== Mus musculus Amdhd2 N-acetylglucosamine-6-phosphate deacetylase (entries 1 to 155 of 311) ==

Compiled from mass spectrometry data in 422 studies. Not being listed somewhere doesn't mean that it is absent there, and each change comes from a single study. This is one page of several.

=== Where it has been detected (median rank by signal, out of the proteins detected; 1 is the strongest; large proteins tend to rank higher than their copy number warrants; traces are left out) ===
  mini-oocytes; #770 of 6000 (1 study)
  sperm; #670 of 4200 (3 studies, 400 to 890)
  cultured microglia; #940 of 7000 (1 study)
  AML cells; #880 of 5600 (1 study)
  iKras PDAC cells; #880 of 5100 (1 study)
  bone marrow inflammatory monocytes; #1200 of 6700 (1 study)
  bone marrow-derived macrophages; #880 of 3600 (13 studies, middle half 690 to 1200)
  lung tumor; #1100 of 5500 (1 study)
  spinal cord macrophages; #1400 of 8400 (1 study)
  macrophages; #1100 of 5500 (2 studies, 1000 to 1200)
  reprogrammed hepatocytes; #990 of 3800 (1 study)
  preosteoclasts; #1200 of 5600 (1 study)
  cancer-associated fibroblasts; #1200 of 5500 (1 study)
  blood progenitor cells; #1700 of 8300 (1 study)
  pluripotent stem cells; #1500 of 7000 (1 study)
  full-grown oocytes; #1000 of 3200 (2 studies, 1000 to 1100)
  round spermatids; #1500 of 6100 (2 studies, 1400 to 1600)
  jejunum; #1700 of 7600 (2 studies, 1100 to 2300)
  gonadal white adipocytes; #1700 of 7600 (1 study)
  alveolar macrophages; #1300 of 4000 (1 study)
  oocytes; #1200 of 3600 (4 studies, 640 to 1300)
  nucleus pulposus; #1300 of 4300 (1 study)
  bone marrow; #1600 of 6200 (3 studies, 1600 to 2300)
  pancreatic cancer cells; #1800 of 7100 (1 study)
  MII oocytes; #1500 of 5200 (3 studies, 1100 to 2200)
  RAW264.7 cells; #1500 of 5100 (4 studies, 820 to 1900)
  late 2-cell embryo; #1600 of 5200 (2 studies, 1100 to 2100)
  MH22a cells; #1700 of 6300 (1 study)
  ileum; #1700 of 6100 (1 study)
  MIN6 cells; #2000 of 8300 (1 study)
  splenic red pulp macrophages; #1800 of 6400 (1 study)
  subcutaneous adipose tissue; #1800 of 6200 (2 studies, 1200 to 2300)
  cortical astrocytes; #1800 of 6500 (1 study)
  blastocyst; #1500 of 4400 (3 studies, 1100 to 2800)
  kidney; #1600 of 5200 (22 studies, middle half 1200 to 1900)
  distal colon; #1800 of 6000 (1 study)
  gonadal adipose tissue; #1900 of 6400 (1 study)
  Hoxb8-derived macrophages; #1500 of 4300 (1 study)
  late 1-cell embryo; #1700 of 5200 (2 studies, 1200 to 2100)
  bEnd.3 cells; #1700 of 5300 (2 studies, 1500 to 1900)
  oocytes and preimplantation embryos; #1200 of 2600 (1 study)
  1-cell embryo; #1200 of 2500 (1 study)
  immortalized bone marrow-derived macrophages; #1600 of 4400 (5 studies, 1400 to 1800)
  immortalized macrophages; #1700 of 4900 (1 study)
  mast cells; #1900 of 6600 (1 study)
  leukemia stem cells; #1900 of 6100 (2 studies, 1300 to 2400)
  microglia; #1900 of 6100 (8 studies, middle half 1400 to 2800)
  type II pneumocytes; #960 of 1600 (1 study)
  liver sinusoidal endothelial cells; #2000 of 6500 (1 study)
  kidney cortex; #1000 of 1700 (1 study)
  8-cell embryo; #1600 of 3900 (2 studies, 1100 to 2000)
  testis; #2000 of 6600 (6 studies, 1900 to 3900)
  glomeruli; #2500 of 9700 (1 study)
  bone marrow-derived dendritic cells; #1300 of 2900 (2 studies, 1200 to 1500)
  intestine; #2000 of 6000 (4 studies, 820 to 2200)
  2-cell embryo; #1200 of 2200 (1 study)
  C2C12 cells; #2000 of 6100 (2 studies, 1500 to 2500)
  podocytes; #2200 of 7400 (1 study)
  lung neutrophils; #1600 of 4000 (2 studies, 1400 to 1800)
  bone marrow-derived dendritic cells (Mus musculus with Murine coronavirus); #1300 of 2600 (1 study)
  adipose tissue; #2100 of 6500 (1 study)
  bone marrow-derived macrophages (Mus musculus with Mycobacterium avium); #1200 of 2100 (1 study)
  cortex; #2100 of 6700 (1 study)
  4-cell embryo; #1600 of 3600 (2 studies, 1100 to 2100)
  mammary xenograft tumor (Homo sapiens with Mus musculus); #2400 of 8100 (1 study)
  proximal colon; #2000 of 5900 (1 study)
  cortical cultures; #1700 of 4200 (1 study)
  peripheral nerve; #1500 of 2900 (1 study)
  cortical cultures (Mus musculus with Human alphaherpesvirus 1); #1700 of 4100 (1 study)
  lung; #2200 of 6600 (11 studies, middle half 1800 to 2400)
  BMA3.1A7 cells; #2000 of 5500 (1 study)
  epididymal white adipose tissue; #2100 of 6200 (3 studies, 1700 to 3000)
  J774A.1 cells; #2100 of 5900 (1 study)
  spermatogonia; #2100 of 5900 (2 studies, 2000 to 2200)
  γδT17 cells; #2100 of 6100 (1 study)
  subcutaneous white adipose tissue; #2100 of 6100 (3 studies, 1800 to 2400)
  3T3-L1 adipocytes; #1500 of 3000 (1 study)
  lymph node fibroblastic reticular cells; #1500 of 2800 (1 study)
  corpus callosum; #2000 of 5100 (2 studies, 700 to 3300)
  visceral adipose tissue; #2200 of 6300 (2 studies, 2100 to 2300)
  natural killer cells; #1900 of 4600 (1 study)
  bone marrow monocytes; #1800 of 4100 (1 study)
  liver endothelial cells; #1800 of 4100 (1 study)
  IMG microglial cells; #2500 of 7700 (2 studies, 2200 to 2800)
  sciatic nerve; #2100 of 5500 (6 studies, 1500 to 2800)
  colon; #2500 of 7500 (5 studies, 2200 to 4300)
  embryo; #2100 of 5400 (2 studies, 1300 to 3000)
  intestinal epithelial cells; #2500 of 7300 (1 study)
  kidney tubules; #2400 of 6100 (2 studies, 2300 to 2400)
  small intestine epithelium; #2100 of 4900 (1 study)
  mIMCD3 cells; #2200 of 5400 (1 study)
  GT1-7 cells; #1900 of 3700 (1 study)
  ovary; #2600 of 6900 (2 studies, 2200 to 2900)
  muscle stem cells; #2400 of 5900 (2 studies, 2100 to 2600)
  kidney glomerulus; #2900 of 8800 (1 study)
  glomerulus; #2200 of 5100 (4 studies, 1200 to 2900)
  colon (Mus musculus with Citrobacter rodentium); #2100 of 4700 (1 study)
  muscle-tendon junction; #1800 of 3400 (1 study)
  spleen; #2600 of 7000 (10 studies, middle half 2400 to 3100)
  peritoneal macrophages; #2600 of 6800 (1 study)
  spinal cord stem cell cultures; #2200 of 4900 (1 study)
  bone marrow neutrophils; #2000 of 4000 (3 studies, 1500 to 2600)
  B cells; #2500 of 6000 (1 study)
  hypothalamus; #2500 of 6200 (6 studies, 1600 to 3900)
  induced regulatory T cells; #2000 of 3800 (1 study)
  BV-2 cells; #2500 of 6100 (4 studies, 1100 to 3700)
  cytotoxic T cells; #2600 of 6600 (5 studies, 2000 to 3700)
  lens fiber cells; #1600 of 2400 (1 study)
  liver-recruited macrophages; #2200 of 4600 (1 study)
  small intestine; #2600 of 6000 (2 studies, 2100 to 3000)
  blood basophils; #2000 of 3700 (1 study)
  tendon; #2000 of 3600 (1 study)
  AML12 cells; #2500 of 5800 (2 studies, 1900 to 3100)
  pancreatic islets; #2800 of 7200 (4 studies, 2300 to 3700)
  N9 microglia; #2700 of 6300 (1 study)
  naive CD4+ T cells; #2200 of 4500 (1 study)
  small cell lung cancer cells; #2500 of 5700 (1 study)
  cortical thymic epithelial cells; #1800 of 2900 (1 study)
  T cells; #2900 of 7400 (1 study)
  primary myoblasts; #2600 of 6000 (1 study)
  alveolar type 2 cells; #2100 of 3700 (1 study)
  spermatocytes; #2900 of 7000 (1 study)
  NSC-34 cells; #2700 of 6300 (1 study)
  pancreatic ductal adenocarcinoma xenograft (Homo sapiens with Mus musculus); #1800 of 2800 (1 study)
  pericytes; #2500 of 5000 (1 study)
  blood myeloid cells; #2700 of 6000 (1 study)
  astrocytes; #2900 of 6800 (2 studies, 1400 to 4300)
  pancreas; #3000 of 7400 (2 studies, 2500 to 3600)
  B16 cells; #2600 of 5600 (1 study)
  calvarial osteoblasts; #2500 of 4800 (1 study)
  large intestine; #3100 of 7300 (1 study)
  colon epithelial cells; #3100 of 7300 (2 studies, 2800 to 3400)
  cecum; #2400 of 4200 (1 study)
  forearm bone; #2900 of 6400 (1 study)
  pelvis; #2900 of 6100 (1 study)
  hippocampus; #2900 of 6000 (15 studies, middle half 2600 to 3700)
  neural retina; #2900 of 6200 (2 studies, 2800 to 3000)
  peritoneal mast cells; #2500 of 4700 (1 study)
  dentate gyrus; #2300 of 3800 (2 studies, 1500 to 3100)
  brain endothelial cells; #2700 of 5100 (2 studies, 2000 to 3300)
  nucleus accumbens; #2700 of 5400 (1 study)
  femur; #3000 of 6200 (1 study)
  Hoxb8-derived neutrophils; #2400 of 3900 (1 study)
  embryonic stem cells; #2700 of 5200 (15 studies, middle half 2500 to 3200)
  embryonic fibroblasts; #3100 of 6500 (17 studies, middle half 2400 to 3700)
  synovial fluid cells; #2100 of 3100 (1 study)
  Hepa 1-6 cells; #3000 of 6100 (2 studies, 2900 to 3100)
  lung fibroblasts; #3200 of 7100 (1 study)
  liver; #2900 of 5600 (54 studies, middle half 2400 to 3300)
  cerebellum; #3100 of 6500 (4 studies, 2300 to 3800)
  brown adipose tissue; #2900 of 5600 (4 studies, 2400 to 3200)
  neural stem cells; #2800 of 5200 (2 studies, 930 to 4700)
  gastruloids; #2800 of 5000 (1 study)
  thymus; #3500 of 7900 (2 studies, 3400 to 3500)
  left ventricle; #2400 of 3900 (2 studies, 1400 to 3500)